== Plasma lipids of children with juvenile idiopathic arthritis after three months of methotrexate (negative-ion lipidomics) ==

Children with juvenile idiopathic arthritis gave plasma three months after starting weekly low-dose methotrexate, an antifolate disease-modifying drug, which was given with folic acid. NSAIDs and low-dose steroids were allowed alongside. Lipids were extracted and measured by reversed-phase liquid chromatography–mass spectrometry in negative-ion mode, which favours fatty acids and acidic phospholipids.

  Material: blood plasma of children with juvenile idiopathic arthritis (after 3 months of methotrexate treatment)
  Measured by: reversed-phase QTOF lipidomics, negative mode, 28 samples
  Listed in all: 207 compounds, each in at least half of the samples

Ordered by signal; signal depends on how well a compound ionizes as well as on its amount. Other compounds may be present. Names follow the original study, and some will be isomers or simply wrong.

FA 18:1; FA 18:2; PC 34:2; PC 36:2; PC 36:4; LPC 16:0; PC 34:1; SM 34:1;O2; PE 38:4; Cer 42:1;O2; PI 18:0_20:4; PC 38:4; SM 14:1;O2/26:0; PC 36:3; SM 42:2;O2; LPC 18:2; LPC 18:0; SM 14:1;O2/28:0.
FA 14:0; PC 36:1; PE P-38:4 or PE O-38:5; PE O-38:6; PC 38:3; PE P-36:4 or PE O-36:5; SM 34:2;O2; Palmitoleic acid; Arachidonic acid; PC 38:6; SM 14:1;O2/27:0; LPC 18:1; SM 42:3;O2; SM 14:1;O2/24:0; PI 18:0_18:2 or PI 18:1_18:1; SM 36:1;O2; Cer 42:2;O2; PC 38:5.
SM 14:2;O2/26:0; Cer 34:1;O2; Cer 40:1;O2; PE 36:4; PE 36:2; PC 32:0; PI 16:1_18:1; PE O-36:3; PE O-18:2/18:1; SM 14:2;O2/27:0; PI 16:0_20:4; PC P-36:3 or PC O-36:4; PC 40:6; Cer 42:2; PI 18:0_18:1; PC 36:5; PC O-38:5; GlcCer 14:1;O2/20:0;O.
FA 20:1; PE O-16:1/20:3; PE 18:1_20:4; PE 34:2; PC 34:3; PI 18:1_20:2; PE 18:0_20:5; PI 18:1_20:4; LPC 20:4; DHA; PE 38:2; PE O-40:7; PE O-34:2; PC 32:1; PE 34:1; GlcCer 42:1;O2; PC O-18:0/20:4; PC P-34:2 or PC O-34:3.
PE 18:0_22:6; PI 16:0_18:1; PC P-36:4 or PC O-36:5; Cer 42:0;O2; LPE 18:2; PE 36:1; PE 36:3; GlcCer 40:1;O2; FA 20:2; PC 40:5; Dihomo-gamma-linolenic acid; PE 38:6; PC 35:2; SM 36:2;O2; PE O-18:1/22:4; PC 32:2; PE O-16:1/22:4; PI 18:0_20:3.
GlcCer 42:2; PC P-34:0 or PC O-34:1; Cer 36:1;O2; PE O-40:6 or PE P-40:5; FA 26:0; PC 34:0; PI 18:1_18:2; PE O-16:0/22:5; PC P-34:1 or PC O-34:2; PC 38:2; PE O-40:4; LPE 18:0; FA 22:1; SM 38:2;O2; PE 18:0_22:5; GlcCer 41:1;O2; PS 18:0_20:4; Cer 38:1.
PC 33:2; LPC 20:3; SM 34:0; LPE 16:0; PE O-18:0/20:4; PC O-16:0/16:0; LPC 16:1; PE O-36:2 or PE P-36:1; PI 18:0_22:6; PE O-18:2/20:5; Cer 44:1;O2; FA 14:1; PC 37:4; PE O-34:2 or PE P-34:1; PC P-36:1 or PC O-36:2; Cer 32:1;O2; PC 35:1; PC 34:4.
PE O-18:2/22:5; SM 14:2;O2/29:0; PE O-38:3; PE 18:0_22:4; PC O-36:3; PC O-34:2; PC 33:1; PC 40:7; PI 18:0_22:4; PE 40:6; Cer 33:1;O2; Cer 34:0;O2; EPA; PE O-38:2; LPE 20:4; LPC 14:0; SM 14:1;O2/29:0; PI 18:0_22:5.
PC 35:4; PE 18:1_20:2; SM 36:3;O2; PE O-16:1/20:5; LPE 22:6; PE O-38:5; FA 20:3; Cer 34:2;O2; PI 16:0_16:1; PC O-16:0/22:2; PE 18:0_20:3; PC O-18:0/16:0; SM 40:3;O2; PC O-18:0/18:1; PC P-40:4 or PC O-40:5; PI 18:1_20:3; PS 18:0_18:1: detected in 27 of 28; PC P-40:3 or PC O-40:4.
PE O-18:2/22:2; LPC 20:2; LPC 22:5; LPC 20:1; SM 44:2;O2; PI 16:0_16:0; FA 22:2; PE O-16:1/22:1; PI 18:0_20:2; PC O-16:0/16:1; PE O-18:1/22:2; PE 18:0_20:2; PS 18:1_18:1; PG 16:0_18:1; PI 18:0_19:2; PE 18:1_22:2; PE 18:1_20:1; PI 16:0_18:0.
PE 18:0_22:2; PE 16:0_20:5; PE O-18:1/16:0; PE O-18:1/22:1; PE O-35:2; PG 18:1_20:1; PI 18:1_22:2; PE O-16:1/16:1; PG 18:1_18:1; PG 18:1_18:2; PS 16:0_18:1; PE O-42:3; PI 18:0_20:1; PG 18:0_18:1: detected in 26 of 28; PI 18:0_18:0; PG 16:0_22:6; PG 18:1_22:2; PG 18:1_20:3.
PI 18:0_22:2; PG 16:1_18:1; PE 22:0_18:1: detected in 27 of 28; PG 18:1_22:6; PI 18:0_24:2; PG 18:1_20:2; PG 32:0; PG 14:0_18:1: detected in 26 of 28; PI 18:0_22:1.

Free oleic and linoleic acids give the strongest signals, followed by phosphatidylcholines, lysophosphatidylcholine 16:0 and sphingomyelin 34:1. Arachidonate-containing species such as PE 38:4 and PI 18:0_20:4 are also prominent. Free fatty acids in plasma can rise if lipolysis continues after the blood is drawn, and the sphingomyelins annotated with a 14-carbon sphingoid base are more reliable in their total composition than in their chain assignment.